**Egl nine homolog 1 (Egln1) in Mus musculus**

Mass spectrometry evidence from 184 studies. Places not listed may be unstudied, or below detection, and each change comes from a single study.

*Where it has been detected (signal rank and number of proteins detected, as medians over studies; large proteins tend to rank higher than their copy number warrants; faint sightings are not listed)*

late 1-cell embryo: rank 1400 of 5200 (2 studies, 1100 to 1700)
Th2 cells: rank 1900 of 7200 (2 studies, 1800 to 2100)
soleus muscle: rank 1600 of 4900 (2 studies, 1500 to 1800)
Th17 cells: rank 1900 of 6000 (1 study)
MII oocytes: rank 1800 of 5200 (2 studies, 1500 to 2100)
lymph node T cells: rank 2100 of 7000 (1 study)
T cells: rank 2200 of 7400 (1 study)
blastocyst: rank 1700 of 4400 (3 studies, 1100 to 2700)
late 2-cell embryo: rank 1900 of 5200 (2 studies, 1700 to 2200)
podocytes: rank 2300 of 7400 (1 study)
left ventricle: rank 2000 of 4900 (4 studies, 1600 to 2200)
blood myeloid cells: rank 2300 of 6000 (1 study)
lung fibroblasts: rank 2500 of 7100 (1 study)
kidney tubules: rank 2300 of 6100 (2 studies, 1100 to 3500)
right ventricle: rank 2100 of 4900 (3 studies, 1800 to 2300)
heart left ventricle: rank 2200 of 5000 (3 studies, 1700 to 2200)
heart: rank 2300 of 4700 (18 studies, middle half 1900 to 2600)
embryo head: rank 2900 of 7400 (1 study)
cardiac outflow tract: rank 2700 of 6200 (1 study)
diaphragm: rank 2700 of 6100 (1 study)
retina: rank 3000 of 7300 (3 studies, 2800 to 4300)
right atrium: rank 2600 of 5500 (2 studies, 2500 to 2700)
skeletal muscle: rank 2200 of 3800 (3 studies, 2100 to 5300)
ML-1 cells: rank 3000 of 7000 (1 study)
left atrium: rank 2600 of 5300 (2 studies, 2500 to 2700)
pluripotent stem cells: rank 3000 of 7000 (1 study)
naive CD4+ T cells: rank 2300 of 3800 (1 study)
activated splenocytes: rank 2600 of 5000 (1 study)
morula: rank 2400 of 4300 (2 studies, 1900 to 2900)
glomeruli: rank 3700 of 9700 (1 study)
cytotoxic T cells: rank 3100 of 6400 (4 studies, 2700 to 4100)
CD4+ T cells: rank 3400 of 7200 (4 studies, 1200 to 4600)
oocytes: rank 2400 of 3700 (3 studies, 2200 to 2700)
brown adipose tissue: rank 3100 of 6000 (5 studies, 2800 to 3900)
activated CD4+ T cells: rank 2800 of 4600 (2 studies, 2600 to 2900)
MEF cells: rank 2900 of 5100 (1 study)
glomerulus: rank 3200 of 6200 (2 studies, 2300 to 4100)
tenocytes: rank 3200 of 6200 (1 study)
gonadal adipose tissue: rank 3300 of 6400 (1 study)
adipose tissue: rank 3400 of 6500 (1 study)
cerebellum: rank 3500 of 6300 (4 studies, 2600 to 3800)
B cells: rank 3900 of 7500 (1 study)
hippocampal neurons: rank 4100 of 8000 (1 study)
BMA3.1A7 cells: rank 3400 of 5500 (1 study)
striatum: rank 3500 of 5800 (2 studies, 3300 to 3800)
subcutaneous white adipose tissue: rank 3600 of 6100 (3 studies, 3200 to 5500)
neuroblastoma tumor: rank 4200 of 8200 (2 studies, 3700 to 4800)
immortalized bone marrow-derived macrophages: rank 3700 of 6300 (1 study)
midbrain: rank 3300 of 5100 (1 study)
bone marrow inflammatory monocytes: rank 3800 of 6700 (1 study)
spleen: rank 4300 of 8300 (3 studies, 4200 to 5600)
cortical neurons: rank 3900 of 6900 (3 studies, 2500 to 3900)
RAW264.7 cells: rank 3700 of 6200 (1 study)
subcutaneous adipose tissue: rank 3800 of 6200 (2 studies, 2500 to 5100)
sciatic nerve: rank 4000 of 6700 (4 studies, 2700 to 4500)
testis: rank 4500 of 8400 (3 studies, 3700 to 4600)
cortex: rank 4000 of 6700 (1 study)
BV-2 cells: rank 4200 of 7100 (2 studies, 2800 to 5500)
posterior presomitic mesoderm: rank 4200 of 7400 (1 study)
lung: rank 4300 of 7400 (6 studies, 3100 to 5200)
visceral adipose tissue: rank 3900 of 6300 (2 studies, 2600 to 5300)
hematopoietic progenitor cells: rank 4000 of 6600 (1 study)
hippocampus: rank 4100 of 6700 (7 studies, 2900 to 4700)
cerebral cortex: rank 4100 of 6900 (4 studies, 3400 to 5500)
fibroblasts: rank 4400 of 7900 (1 study)
neocortex: rank 3600 of 5100 (1 study)
somites: rank 4400 of 7500 (1 study)
pancreatic islets: rank 4700 of 8500 (2 studies, 4400 to 5000)
thymus: rank 4500 of 7900 (2 studies, 4300 to 4700)
stomach: rank 4300 of 7100 (1 study)
mIMCD3 cells: rank 3800 of 5400 (1 study)
CD8+ T cells: rank 4300 of 6900 (8 studies, middle half 3900 to 4400)
kidney: rank 4200 of 6700 (3 studies, 4100 to 6900)
embryonic stem cells: rank 4000 of 6100 (3 studies, 3300 to 4300)
prefrontal cortex: rank 4100 of 6200 (1 study)
γδT17 cells: rank 4100 of 6100 (1 study)
MutuDC cells: rank 4200 of 6400 (1 study)
liver: rank 4500 of 7400 (9 studies, middle half 4200 to 5000)
brain: rank 4500 of 7400 (11 studies, middle half 4000 to 4800)
colon: rank 5000 of 8800 (1 study)
anterior presomitic mesoderm: rank 4700 of 7500 (1 study)
bone marrow: rank 4300 of 6200 (1 study)
MIN6 cells: rank 5000 of 8300 (1 study)
bone marrow-derived macrophages: rank 4900 of 7800 (3 studies, 3100 to 5100)
spinal cord: rank 4600 of 6900 (1 study)
large intestine: rank 4700 of 7300 (1 study)
muscle stem cells: rank 4700 of 6900 (1 study)
thalamus: rank 5300 of 8800 (1 study)
mast cells: rank 4600 of 6600 (1 study)
C2C12 cells: rank 4800 of 7200 (1 study)
gonadal white adipocytes: rank 5000 of 7600 (1 study)
activated B cells: rank 5100 of 7800 (2 studies, 4800 to 5400)
embryonic fibroblasts: rank 4800 of 6900 (9 studies, middle half 3400 to 5000)
blood progenitor cells: rank 5400 of 8300 (1 study)
hepatoma cells: rank 6000 of 8600 (1 study)

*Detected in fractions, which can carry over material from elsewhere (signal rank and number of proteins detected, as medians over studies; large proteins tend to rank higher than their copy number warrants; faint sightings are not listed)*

heart left ventricle, soluble fraction: rank 1200 of 5500 (1 study)
bone marrow, cytoplasm: rank 1800 of 8000 (1 study)

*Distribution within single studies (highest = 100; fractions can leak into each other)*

right ventricle 100, left ventricle 85, right atrium 42, left atrium 40
blastocyst 100, late 1-cell embryo 88, MII oocytes 68, late 2-cell embryo 63, down to morula 40
heart 100, skeletal muscle 66, gonadal adipose tissue 40, subcutaneous white adipose tissue 35, down to liver 20
sciatic nerve 100, dorsal root ganglion 45, dorsal spinal cord 45
fractions of neural stem cells: cytosol 100, whole 66, nucleus 23

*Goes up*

TLR9 ligand added vs none, in wild-type B cells stimulated with anti-IgM and anti-CD40 — splenic CD23+ B cells from mice, purified and stimulated in vitro — 1.9x (n=4)
TLR9 ligand added vs none, in Rock1 knockout B cells stimulated with anti-IgM and anti-CD40 — splenic CD23+ B cells from mice, purified and stimulated in vitro — 2x (n=4)
anti-CD40 + IL-4 (40 h) vs naive — B cells purified from lymph nodes of adult C57BL/6 mice — 4.3x (n=3)
anti-IgM + anti-CD40 (40 h) vs naive — B cells purified from lymph nodes of adult C57BL/6 mice — 4.6x (n=3)
anti-IgM + anti-CD40 + IL-4 (40 h) vs naive — B cells purified from lymph nodes of adult C57BL/6 mice — 6.9x (n=3)
anti-IgM + IL-4 (40 h) vs naive — B cells purified from lymph nodes of adult C57BL/6 mice — 6.8x (n=3)
blastocyst vs full-grown oocyte — blastocysts from C57BL/6J female x PWK/PhJ male mice, cultured in vitro from 8-cell embryos vs full-grown oocytes of C57BL/6J female mice — quantified only in Blastocyst (n=2)
postnatal day 15 vs day 10 — oocytes isolated from mouse ovaries — 2.8x (n=6)
zileuton vs vehicle gel, both with imiquimod — back skin of adult mice — 1.7x (n=6)
cold (5 °C) vs thermoneutral (30 °C), 3 weeks — subcutaneous white adipose tissue of male C57BL/6J mice — 2x (n=5)

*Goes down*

CD3/CD28 activation for 24 h vs non-stimulated, empty vector — primary CD4+ T cells from mice transduced with an empty vector — 1.7x (n=4)
CD3/CD28 activation for 48 h vs non-stimulated, empty vector — primary CD4+ T cells from mice transduced with an empty vector — 1.6x (n=4)
DSS colitis day 80 vs healthy — decellularized extracellular matrix of colon from mice — 3.4x (n=5)
CRM12 C. rodentium-attached cells (6 dpi) vs uninfected — EpCAM+ colonic epithelial cells sorted from distal colon of C57BL/6 mice — 1.3x (n=3)
lysolecithin lesion at 7 dpi vs no injection — corpus callosum of mice — quantified only in 0 dpi control (n=4)
lysolecithin lesion at 14 dpi vs no injection — corpus callosum of mice — quantified only in 0 dpi control (n=5)
Usp30 knockout vs wild type, IL-2 maintained — in vitro activated cytotoxic T lymphocytes from mouse, maintained in IL-2 — 1.8x (n=4)
Usp30 knockout vs wild type, both restimulated with anti-CD3 for 4.5 h — in vitro activated cytotoxic T lymphocytes from mouse, maintained in IL-2 — 1.7x (n=4)
Usp30 knockout vs wild type, both restimulated with anti-CD3 for 4.5 h plus cycloheximide — in vitro activated cytotoxic T lymphocytes from mouse, maintained in IL-2 — 1.8x (n=4)
CYLD-deficient vs wild-type, day 3 of reprogramming — mouse embryonic fibroblasts and early iPSC colonies during reprogramming with Yamanaka factors — 2.4x (n=3)
CYLD-deficient vs wild-type, day 4 of reprogramming — mouse embryonic fibroblasts and early iPSC colonies during reprogramming with Yamanaka factors — 1.6x (n=3)
medium from Atg7 knockout adipocytes vs medium from wild type adipocytes, both on high-fat diet — medium conditioned for 24 h by gonadal white adipose tissue adipocytes from high-fat-diet-fed mice — 1.7x (n=4)
heterozygous Chchd10 mutant knock-in vs wild type — heart tissue of mice — 1.9x (n=4)
cardiac-specific Cox10 knockout vs wild type — heart of young mice — 1.6x (n=5)
osmotic stress (sucrose 450 mosm/L, 24 h) vs control medium, both mock transfected — mouse embryonic fibroblast (MEF) cells — 1.9x (n=5)
osmotic stress (sucrose 450 mosm/L, 24 h) vs control medium, both Bpgm knockdown — mouse embryonic fibroblast (MEF) cells — 3.6x (n=5)
Ndufs4 knockout vs non-targeting control — allograft tumors of mouse melanoma cells grown in C57BL/6 mice — 1.5x (n=4)
4F mini-oocytes (day 21) vs in vivo fully grown oocytes — oocyte-like cells (mini-oocytes) induced in culture from mouse embryonic stem cells vs fully grown oocytes collected from ovaries of mice — 1.9x (n=3)
8F mini-oocytes (day 21) vs in vivo fully grown oocytes — oocyte-like cells (mini-oocytes) induced in culture from mouse embryonic stem cells vs fully grown oocytes collected from ovaries of mice — 2.4x (n=3)
zygotene vs leptotene spermatocytes — sorted male germ cells from mouse testis — 2.3x (n=3)

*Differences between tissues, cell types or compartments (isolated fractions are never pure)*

left atrium vs left ventricle — heart tissue of mice — 1.7x lower (n=3)
nucleus vs whole cell input — mouse neural stem cells — 2.8x lower (n=4)
nucleus vs cytosol — mouse neural stem cells — 4.4x lower (n=4)
pDC vs cDC2 — Mus musculus — 1.6x higher (n=4)
right atrium vs right ventricle — heart tissue of mice — 2.2x lower (n=3)

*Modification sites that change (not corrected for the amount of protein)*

S97 phosphorylation (Q91YE3): high KCl (56 mM, 5 min) vs low KCl (5.6 mM, 5 min) — cultured hippocampal neurons from mouse embryos (DIV21) — 1.6x higher (n=4)